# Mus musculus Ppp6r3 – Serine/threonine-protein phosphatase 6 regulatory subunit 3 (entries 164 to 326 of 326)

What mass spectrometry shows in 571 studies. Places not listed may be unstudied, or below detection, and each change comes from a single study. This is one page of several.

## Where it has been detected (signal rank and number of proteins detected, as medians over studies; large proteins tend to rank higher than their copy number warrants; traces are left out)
  colon [no. 1900 of 4400 (8 studies, middle half 1500 to 2300)]
  epididymal white adipose tissue [no. 2300 of 6200 (3 studies, 2000 to 2500)]
  kidney tubules [no. 2200 of 6100 (2 studies, 2200 to 2300)]
  RAW264.7 cells [no. 2100 of 5300 (3 studies, 1600 to 2200)]
  oocytes and preimplantation embryos [no. 1500 of 2600 (1 study)]
  large intestine [no. 2500 of 7300 (1 study)]
  brain [no. 2300 of 5800 (32 studies, middle half 1600 to 2700)]
  Hoxb8-derived macrophages [no. 1900 of 4300 (1 study)]
  quadriceps muscle [no. 1900 of 4200 (2 studies, 1000 to 2800)]
  pancreatic epithelial cells [no. 2200 of 5400 (1 study)]
  tail tendon [no. 1400 of 2300 (1 study)]
  mixed forebrain culture [no. 1700 of 3300 (1 study)]
  Hepa 1-6 cells [no. 2600 of 7800 (1 study)]
  gonadal white adipocytes [no. 2600 of 7600 (1 study)]
  activated T cells [no. 1400 of 2300 (1 study)]
  heart left ventricle [no. 2000 of 4600 (4 studies, 1600 to 2400)]
  bone marrow neutrophils [no. 1900 of 4000 (3 studies, 1100 to 2000)]
  muscle satellite cells [no. 1600 of 2700 (1 study)]
  intestinal epithelial cells [no. 2600 of 7300 (1 study)]
  hypothalamus [no. 2400 of 6200 (6 studies, 1900 to 3200)]
  prefrontal cortex [no. 2300 of 5600 (4 studies, 1400 to 2800)]
  C2C12 cells [no. 2400 of 6100 (2 studies, 1900 to 2800)]
  right ventricle [no. 2200 of 4900 (3 studies, 2000 to 2600)]
  lens [no. 1700 of 3100 (2 studies, 1500 to 1900)]
  cortico-hippocampal neurons [no. 1900 of 3800 (1 study)]
  morula [no. 2000 of 4300 (2 studies, 450 to 3600)]
  tenocytes [no. 2400 of 6200 (1 study)]
  blood plasma [no. 1500 of 2400 (1 study)]
  hippocampus [no. 2200 of 5100 (26 studies, middle half 1800 to 2800)]
  microglia [no. 2400 of 6100 (8 studies, middle half 1700 to 2700)]
  kidney medullary cells [no. 2000 of 4200 (1 study)]
  left ventricle [no. 2200 of 4900 (4 studies, 2000 to 2600)]
  alveolar macrophages [no. 2000 of 4000 (1 study)]
  Paneth cells [no. 2100 of 4600 (1 study)]
  pancreas [no. 2700 of 7400 (2 studies, 2500 to 3000)]
  subcutaneous adipose tissue [no. 3000 of 8700 (1 study)]
  KP-1 cells [no. 1900 of 3600 (1 study)]
  Paneth cells (Mus musculus with Salmonella enterica) [no. 2200 of 4600 (1 study)]
  Th17 cells [no. 2200 of 4600 (2 studies, 2000 to 2400)]
  neural retina [no. 2500 of 6200 (2 studies, 2400 to 2700)]
  visceral adipose tissue [no. 3000 of 8700 (1 study)]
  stomach [no. 2800 of 7700 (3 studies, 2700 to 2900)]
  reprogrammed hepatocytes [no. 2000 of 3800 (1 study)]
  heart [no. 2200 of 4500 (22 studies, middle half 1700 to 2700)]
  hippocampal neurons [no. 2800 of 7300 (2 studies, 2300 to 3200)]
  striatum [no. 2500 of 5700 (7 studies, 2000 to 2800)]
  Neuro-2a cells [no. 2700 of 6900 (3 studies, 2300 to 4000)]
  macrophages [no. 2400 of 5500 (2 studies, 2000 to 2900)]
  corpus callosum [no. 2400 of 5100 (2 studies, 2300 to 2500)]
  cancer-associated fibroblasts [no. 2500 of 5500 (1 study)]
  tibialis anterior muscle [no. 1800 of 3000 (1 study)]
  embryo [no. 2500 of 5400 (2 studies, 1800 to 3100)]
  bone marrow-derived dendritic cells [no. 1900 of 3200 (1 study)]
  soleus muscle [no. 2400 of 4900 (4 studies, 1600 to 3000)]
  paw skin [no. 2900 of 6900 (2 studies, 2800 to 2900)]
  astrocytes [no. 2800 of 6800 (2 studies, 2700 to 3000)]
  subcutaneous white adipose tissue [no. 2900 of 7100 (2 studies)]
  preMegE bone marrow progenitors [no. 2300 of 4200 (1 study)]
  primary hepatocytes [no. 2500 of 4900 (2 studies, 1800 to 3200)]
  aorta [no. 2300 of 4200 (2 studies, 2200 to 2500)]
  J774A.1 cells [no. 2800 of 5900 (1 study)]
  splenic red pulp macrophages [no. 2900 of 6400 (1 study)]
  hematopoietic progenitor cells [no. 2900 of 6600 (1 study)]
  8-cell embryo [no. 2300 of 3900 (2 studies, 970 to 3500)]
  cardiomyocytes [no. 2800 of 5800 (2 studies, 1900 to 3700)]
  cortex [no. 2700 of 5400 (2 studies, 2600 to 2800)]
  gonadal adipose tissue [no. 2900 of 6400 (1 study)]
  Pfa1 embryonic fibroblasts [no. 1900 of 2800 (1 study)]
  cardiac outflow tract [no. 2900 of 6200 (1 study)]
  sublingual gland [no. 2300 of 3900 (1 study)]
  adipose tissue [no. 3000 of 6500 (1 study)]
  submandibular gland [no. 2300 of 3900 (1 study)]
  preCFU-E bone marrow progenitors [no. 2500 of 4400 (1 study)]
  gastrocnemius muscle [no. 2600 of 4700 (2 studies, 2200 to 2900)]
  brain endothelial cells [no. 2800 of 5500 (3 studies, 2800 to 3200)]
  dentate gyrus granule cell layer [no. 2300 of 3700 (1 study)]
  muscle-tendon junction [no. 2200 of 3400 (1 study)]
  nucleus accumbens [no. 2800 of 5400 (1 study)]
  inhibitory forebrain neurons [no. 2400 of 3800 (1 study)]
  gastric epithelial cells [no. 2600 of 4400 (1 study)]
  mesangial cells [no. 2300 of 3500 (1 study)]
  retinal progenitor cells [no. 2700 of 4700 (1 study)]
  GT1-7 cells [no. 2400 of 3700 (1 study)]
  brown adipose tissue [no. 2700 of 4700 (7 studies, 2100 to 3200)]
  hippocampal CA pyramidal cell layer [no. 2500 of 3800 (1 study)]
  alveolar type 2 cells [no. 2500 of 3700 (1 study)]
  midbrain [no. 2900 of 5100 (1 study)]
  dorsal root ganglion [no. 3600 of 7900 (3 studies, 1500 to 4800)]
  colon (Mus musculus with Citrobacter rodentium) [no. 2800 of 4700 (1 study)]
  MEF cells [no. 3000 of 5100 (1 study)]
  primary myoblasts [no. 3200 of 6000 (1 study)]
  sciatic nerve [no. 3300 of 6400 (5 studies, 1000 to 4100)]
  cultured hippocampal neurons [no. 2800 of 4400 (1 study)]
  forebrain excitatory neurons [no. 2900 of 4700 (1 study)]
  thoracic aorta [no. 3900 of 7900 (1 study)]
  calvarial osteoblasts [no. 3100 of 4800 (1 study)]
  small intestine epithelium [no. 3200 of 4900 (1 study)]
  mammary xenograft tumor (Homo sapiens with Mus musculus) [no. 5600 of 8100 (1 study)]

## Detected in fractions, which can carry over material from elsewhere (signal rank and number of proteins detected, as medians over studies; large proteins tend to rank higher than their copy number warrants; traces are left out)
  MC38 cells, culture medium [no. 100 of 1800 (1 study)]
  primary myoblasts, cytoplasm [no. 670 of 3800 (1 study)]
  embryonic stem cells, nucleus [no. 860 of 4200 (1 study)]
  bone marrow neutrophils, neutrophil extracellular traps [no. 980 of 4600 (1 study)]
  liver, cytoplasm [no. 1200 of 6600 (1 study)]
  gastrocnemius muscle, soluble fraction [no. 970 of 4300 (1 study)]
  embryonic stem cells, cytosol [no. 880 of 3300 (1 study)]
  brain endothelial cells, extracellular vesicles [no. 1100 of 4900 (1 study)]
  hippocampus, cytosol [no. 1400 of 7800 (1 study)]
  cerebral cortex, cytosol [no. 1500 of 8200 (1 study)]
  bone marrow, cytoplasm [no. 1500 of 7300 (1 study)]
  cerebral cortex, synaptoneurosomes [no. 1700 of 8600 (1 study)]
  bone marrow neutrophils, neutrophil extracellular traps (Mus musculus with SFTS virus) [no. 1200 of 4200 (1 study)]
  lung, nuclear extract [no. 1700 of 7400 (1 study)]
  kidney, nuclear extract [no. 2100 of 7200 (1 study)]

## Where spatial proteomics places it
  cytosol [E14TG2a cells]
  actin-binding proteins [cortical neurons]

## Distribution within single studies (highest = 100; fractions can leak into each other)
  glomerular endothelial cells 100, mesangial cells 32, podocytes 29
  thymus 100, spleen 35
  skeletal muscle 100, bone marrow 70, spleen 67, lung 55, down to heart 24
  fractions of neural stem cells: cytosol 100, whole 56, nucleus 24
  fractions of 4T1 cells: large extracellular vesicles 100, 2800 g pellet 77, blebbisomes 72, small extracellular vesicles 66, down to motile vesicles 20

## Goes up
  activated vs naive, in primary B cells from mouse lymph nodes: 1.6× (n=3)
  TLR9 ligand added vs none, in wild-type B cells stimulated with anti-IgM and anti-CD40, in splenic CD23+ B cells from mice, purified and stimulated in vitro: 1.3× (n=4)
  TLR9 ligand added vs none, in Rock1 knockout B cells stimulated with anti-IgM and anti-CD40, in splenic CD23+ B cells from mice, purified and stimulated in vitro: 1.3× (n=4)
  blastocyst vs full-grown oocyte, in blastocysts from C57BL/6J female x PWK/PhJ male mice, cultured in vitro from 8-cell embryos vs full-grown oocytes of C57BL/6J female mice: 3.2× (n=2)
  epiblast-like cells (48 h differentiation) vs naive embryonic stem cells, both wild type, in epiblast-like cells differentiated for 48 h from mouse J1 embryonic stem cells vs naive mouse J1 embryonic stem cells cultured in 2i/LIF: 2× (n=3)
  Bud23 knockout (Mck-Cre) vs Cre-negative littermate control, in hearts of 26-day-old Bud23 fl/fl mice: quantified only in Bud23 knockout (n=3)
  differentiated (Wnt inhibition, IWP-2) vs crypt-like (Wnt stimulation, CHIR99021), in mini-gut organoids grown in Matrigel from mouse Lgr5+ intestinal stem cells: 1.5× (n=3)
  ethanol vs untreated, in wild-type cells, in mouse kidney medullary (KM) cells: 2.3× (n=3)
  4F mini-oocytes (day 21) vs in vivo fully grown oocytes, in oocyte-like cells (mini-oocytes) induced in culture from mouse embryonic stem cells vs fully grown oocytes collected from ovaries of mice: 2.1× (n=3)
  8F mini-oocytes (day 21) vs in vivo fully grown oocytes, in oocyte-like cells (mini-oocytes) induced in culture from mouse embryonic stem cells vs fully grown oocytes collected from ovaries of mice: 1.9× (n=3)

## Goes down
  trametinib plus nintedanib (7 days) vs untreated, in secreted proteins in concentrated culture supernatant of mouse 9091 pancreatic cancer cells: 1.9× (n=3)
  CRM12 C. rodentium-attached cells (6 dpi) vs uninfected, in EpCAM+ colonic epithelial cells sorted from distal colon of C57BL/6 mice: 1.3× (n=3)
  CYLD-deficient vs wild-type, day 3 of reprogramming, in mouse embryonic fibroblasts and early iPSC colonies during reprogramming with Yamanaka factors: 2.3× (n=3)
  CYLD-deficient vs wild-type, day 4 of reprogramming, in mouse embryonic fibroblasts and early iPSC colonies during reprogramming with Yamanaka factors: 2.1× (n=3)
  osmotic stress (sucrose 450 mosm/L, 24 h) vs control medium, both mock transfected, in mouse embryonic fibroblast (MEF) cells: 1.6× (n=5)
  postnatal day 15 vs day 10, in oocytes isolated from mouse ovaries: 1.6× (n=6)

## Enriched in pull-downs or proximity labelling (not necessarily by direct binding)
  astrocyte TurboID pull-down vs tdTomato control pull-down, both PBS-injected, in streptavidin pull-downs of biotinylated proteins from cortex of adult mice with astrocyte-specific AAV expression: 2.8× (n=3)
  microcystin-LR beads vs empty beads, double knockout cells, in microcystin-LR bead pull-downs from mouse embryonic fibroblasts: 5.8× (n=3)
  R3 peptide pull-down vs A3 control peptide pull-down, in pull-downs with biotinylated peptides from sciatic nerve axoplasm of mice: quantified only in R3 peptide (n=3)
  R4 peptide pull-down vs N4 control peptide pull-down, in pull-downs with biotinylated peptides from sciatic nerve axoplasm of mice: 7.8× (n=3)

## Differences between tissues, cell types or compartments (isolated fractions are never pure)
  MoVes vs small EVs, in extracellular vesicles from mouse 4T1 breast cancer cells: 2.9× lower (n=3)
  MoVes vs large EVs, in extracellular vesicles from mouse 4T1 breast cancer cells: 5.8× lower (n=3)
  lung vs liver, ZT7, in Mus musculus nuclear extract: 1.5× higher (n=3)
  mesangial cells vs endothelial cells, in Mus musculus: 3.1× lower (n=5)
  nucleus vs whole cell input, in mouse neural stem cells: 2.4× lower (n=4)
  nucleus vs cytosol, in mouse neural stem cells: 4.3× lower (n=4)
  podocytes vs endothelial cells, in Mus musculus: 3.5× lower (n=5)
  outer nuclear layer vs photoreceptor segments, in control mice, in Mus musculus: 1.7× lower (n=6)
  TIS vs parental cell lysate, in Mus musculus T-cell blasts: 2.3× lower (n=3)
  exosomes vs parental cell lysate, in Mus musculus T-cell blasts: 8.4× lower (n=3)
  TIS vs parental cell lysate, in Mus musculus T-cell blasts: 2.7× lower (n=3)
  exosomes vs parental cell lysate, in Mus musculus T-cell blasts: 1.8× lower (n=3)
  thymus vs spleen, in Mus musculus: 2.4× higher (n=3)

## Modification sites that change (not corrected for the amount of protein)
  S550 phosphorylation (Q922D4): quizartinib (24 h) vs untreated, in mouse Ba/F3 cells expressing FLT3-ITD with the insertion in the juxtamembrane domain: 2× lower (n=4)
  S579 phosphorylation (UID31920): 1 Gy X-rays vs unirradiated, 4 h after irradiation, in mouse IB10 embryonic stem cells: 1.6× higher (n=6)
  S622 phosphorylation (Q922D4): pilocarpine-induced status epilepticus vs mock treatment, both 4 h after, diazepam given to both, in hippocampus of adult male C57BL/6N mice: 1.7× lower (n=4)
  S622 phosphorylation (Q922D4): 32 °C vs 37 °C, both in 350 mOsm/l medium, in quiescent primary lung fibroblasts from mice, grown to confluence in culture: 2.9× higher (n=2)
  S823 phosphorylation (Q922D4): HBSS starvation (1 h) vs fed DMEM, in ULK1-re-expressing cells, in ULK1/ULK2 double knockout mouse embryonic fibroblasts: 1.6× higher (n=5)
  S824 phosphorylation (Q922D4): high KCl (56 mM, 5 min) vs low KCl (5.6 mM, 5 min), in cultured hippocampal neurons from mouse embryos (DIV21): 1.6× higher (n=4)
  T820 phosphorylation (Q922D4): LY2090314 (100 nM, 20 min) vs DMSO, in mouse 3T3-L1 adipocytes differentiated in culture: quantified only in DMSO control (n=4)
  T820 phosphorylation (Q922D4): EPO vs untreated, wild-type JAK2, in mouse Ba/F3 pro-B cells expressing JAK2: 1.6× lower (n=4)
  T820 phosphorylation (Q922D4): ruxolitinib and EPO vs EPO alone, wild-type JAK2, in mouse Ba/F3 pro-B cells expressing JAK2: 1.7× higher (n=4)
  T820 phosphorylation (Q922D4): 32 °C vs 37 °C, both in 350 mOsm/l medium, in quiescent primary lung fibroblasts from mice, grown to confluence in culture: 2.4× lower (n=2)